Proteome of Ly6C-high CD11b-high osteoclast precursors sorted from mouse bone marrow, uninflamed mice (rows 1–256 of 4096)

Monocytes were magnetically enriched from the bone marrow of healthy mice, and the Ly6C-high CD11b-high subset was sorted by flow cytometry. This subset is proposed to be an inflammatory osteoclast precursor: rare and weakly osteoclastogenic at baseline, it expands during chronic inflammation and then gives rise to highly active bone-resorbing osteoclasts.

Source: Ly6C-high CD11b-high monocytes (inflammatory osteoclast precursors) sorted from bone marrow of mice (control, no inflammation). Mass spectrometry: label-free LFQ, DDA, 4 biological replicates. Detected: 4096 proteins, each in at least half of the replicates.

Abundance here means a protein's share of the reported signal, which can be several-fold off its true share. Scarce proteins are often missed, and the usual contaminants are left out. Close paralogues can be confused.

1. Actg1  4.4%
2. H4c1  3.4%
3. H2bc4/H2bc9/H2bc18/…  2.8%
4. H1-2  1.5%
5. H3c2  1.4%
6. Vim  1.4%
7. Hist1h2ap/Hist1h2ao/Hist1h2an/…  1.3%
8. Myh9  1.2%
9. Flna  1.2%
10. Hspa8  0.97%
11. Mpo  0.91%
12. Eef1a1  0.81%
13. Msn  0.8%
14. Tln1  0.74%
15. Tkt  0.74%
16. Coro1a  0.73%
17. Pkm  0.72%
18. Eno1  0.69%
19. Hsp90ab1  0.68%
20. Gapdh  0.66%
21. F13a1  0.64%
22. Ahnak  0.62%
23. H1-5  0.61%
24. Tubb4b  0.6%
25. Lmnb1  0.54%
26. Aldoa  0.53%
27. Cfl1  0.5%
28. Ppia  0.48%
29. Eef2  0.47%
30. Pdia3  0.47%
31. Tuba1b  0.47%
32. Ptma  0.45%
33. Hmgb2  0.45%
34. Ywhaz  0.44%
35. Lcp1  0.42%
36. Plec  0.4%
37. Hspa5  0.38%
38. Anxa2  0.36%
39. Calr  0.35%
40. Hsp90b1  0.34%
41. Hnrnpu  0.34%
42. Slc25a5  0.34%
43. Cap1  0.33%
44. Hnrnpa2b1  0.32%
45. Pgk1  0.31%
46. Tagln2  0.31%
47. Hmgb1  0.31%
48. Pgam1  0.31%
49. Tpm3-rs7  0.3%
50. Atp5f1b  0.3%
51. H1-1  0.3%
52. Arhgdib  0.3%
53. Aldh2  0.29%
54. P4hb  0.28%
55. Chil3  0.28%
56. Iqgap1  0.27%
57. Mki67  0.27%
58. Pfn1  0.27%
59. Lyz2/Lyz1  0.27%
60. Pgd  0.26%
61. Hnrnpm  0.26%
62. Cltc  0.26%
63. Vcp  0.25%
64. Taldo1  0.25%
65. Hnrnpa3  0.25%
66. Rps3a  0.24%
67. H1-4  0.24%
68. Actr3  0.23%
69. Atp5f1a  0.22%
70. Fn1  0.22%
71. Prdx1  0.22%
72. Arpc1b  0.22%
73. Gpi  0.21%
74. Ncl  0.21%
75. Anxa1  0.21%
76. Hsp90aa1  0.2%
77. Tpi1  0.2%
78. Rpl4  0.2%
79. G6pdx  0.19%
80. Ldha  0.19%
81. Rpl7a  0.19%
82. Rpl3  0.19%
83. Sfpq  0.19%
84. Eif4a1  0.19%
85. Ptpn6  0.18%
86. Idh1  0.18%
87. Rps3  0.18%
88. Macroh2a1  0.18%
89. Hnrnpk  0.18%
90. Sod1  0.18%
91. Prdx5  0.18%
92. Anxa5  0.18%
93. Rps4x  0.18%
94. Myl6  0.18%
95. Arhgdia  0.17%
96. Myo15a  0.17%
97. Hnrnpl  0.17%
98. Uba1  0.17%
99. Rpl7  0.17%
100. Hnrnpa1  0.17%
101. Anxa6  0.16%
102. Esyt1  0.16%
103. Gstm1  0.16%
104. Rps2  0.16%
105. Hnrnpf  0.15%
106. Mdh2  0.15%
107. Rps6ka1  0.15%
108. Dync1h1  0.15%
109. Wdr1  0.15%
110. Ran  0.15%
111. Ddx5  0.15%
112. Eif5a/Eif5a2  0.15%
113. Cotl1  0.15%
114. Npm1  0.15%
115. Nme2  0.15%
116. Rac1/Rac3  0.15%
117. Rps27a  0.14%
118. Lgals1  0.14%
119. Rhoa/Rhoc  0.14%
120. Itgb2  0.14%
121. Rpl18  0.14%
122. Arpc3  0.14%
123. Nono  0.14%
124. Pdia4  0.13%
125. Pcbp1  0.13%
126. Actc1/Acta1/Acta2/…  0.13%
127. Rps5  0.13%
128. Cct2  0.13%
129. Rpsa  0.13%
130. Rpl6  0.13%
131. Lsp1  0.13%
132. Tmpo  0.13%
133. Hnrnpd  0.13%
134. Rps18  0.13%
135. Hspd1  0.13%
136. Lgals3  0.13%
137. Samhd1  0.12%
138. Actr2  0.12%
139. Arpc2  0.12%
140. Rpl15  0.12%
141. Gdi2  0.12%
142. Lta4h  0.12%
143. Rps11  0.12%
144. Serbp1  0.12%
145. Pnp  0.12%
146. Glud1  0.12%
147. Lbr  0.12%
148. Rack1  0.12%
149. Rps9  0.12%
150. Cdc42  0.12%
151. Gnai2  0.12%
152. Rps7  0.12%
153. Rpl29  0.11%
154. Eif3a  0.11%
155. Rps19  0.11%
156. Rpl8  0.11%
157. Rplp0  0.11%
158. Ctsg  0.11%
159. H1-3  0.11%
160. Tubb5  0.11%
161. Rrbp1  0.11%
162. Actn4  0.11%
163. S100a4  0.11%
164. Dhx9  0.11%
165. Rpl23a  0.11%
166. Ass1  0.1%
167. Rpl5  0.1%
168. Rpl13  0.1%
169. Akr1b1  0.1%
170. Elane  0.1%
171. Cct3  0.1%
172. Calm3/Calm2/Calm1/…  0.1%
173. Hspa4  0.1%
174. Pa2g4  0.098%
175. Ywhab  0.098%
176. Myo1g  0.097%
177. Itgam  0.095%
178. Atic  0.095%
179. Stmn1  0.094%
180. Rpl23  0.093%
181. Crip1  0.093%
182. Hnrnpc  0.093%
183. Snd1  0.093%
184. Rpl10/Rpl10l  0.093%
185. Sptan1  0.092%
186. Rps13  0.09%
187. Ywhae  0.09%
188. H2ac20/Hist2h2aa1  0.09%
189. Rps8  0.089%
190. Dnmt1  0.089%
191. Cct5  0.088%
192. Ckap4  0.087%
193. Rac2  0.087%
194. Got2  0.086%
195. Rpn1  0.086%
196. Gpx1  0.086%
197. Ptbp3  0.086%
198. Cyrib  0.086%
199. Cct8  0.085%
200. Atp6v1a  0.085%
201. Tcp1  0.084%
202. Rps17  0.083%
203. Park7  0.083%
204. Hk3  0.083%
205. Mdh1  0.083%
206. Coro7  0.082%
207. Idh2  0.082%
208. Rcc2  0.082%
209. Clic1  0.082%
210. Rpl26  0.082%
211. Ppp2r1a  0.082%
212. Sptbn1  0.081%
213. Cct6a  0.081%
214. Cs  0.08%
215. Ybx1  0.08%
216. Rps14  0.08%
217. Tmsb4x  0.08%
218. S100a10  0.079%
219. Cybb  0.079%
220. Cct7  0.079%
221. Pdia6  0.079%
222. Syncrip  0.078%
223. Rpl18a  0.078%
224. Eef1g  0.078%
225. Hspa9  0.078%
226. Rps23  0.078%
227. Mtco2  0.078%
228. Capg  0.078%
229. Vars1  0.078%
230. Rps16  0.077%
231. Ywhah  0.077%
232. Cct4  0.077%
233. Cycs  0.077%
234. Rpl12  0.076%
235. Rnh1  0.075%
236. Rpl10a  0.075%
237. Capzb  0.075%
238. Rpl11  0.075%
239. Kpnb1  0.075%
240. Psma1  0.074%
241. Pyhin1/Ifi214  0.074%
242. Pabpc1  0.074%
243. Sh3bgrl3  0.074%
244. Hadha  0.074%
245. Fermt3  0.073%
246. Ganab  0.073%
247. Hcls1  0.072%
248. Raly  0.072%
249. Rhog  0.071%
250. Ddx3x/D1Pas1  0.071%
251. Alb  0.071%
252. Canx  0.071%
253. S100a11  0.07%
254. Rbmxl1  0.07%
255. Rpl28  0.07%
256. Atp1a1  0.07%

Myeloperoxidase and coagulation factor XIII A chain rank among the most abundant proteins, alongside histones and cytoskeletal proteins. This fits bone marrow myeloid cells of the monocyte lineage.